Macaca mulatta NAXE – NAD(P)H-hydrate epimerase

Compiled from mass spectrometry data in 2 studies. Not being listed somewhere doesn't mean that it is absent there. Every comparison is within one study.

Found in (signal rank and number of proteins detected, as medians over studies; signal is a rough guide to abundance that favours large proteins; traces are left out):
- seminal plasma | #360 of 1600 (1 study)
- entorhinal cortex | #520 of 1300 (1 study)
- primary visual cortex | #550 of 1200 (1 study)
- dorsolateral prefrontal cortex | #540 of 1100 (1 study)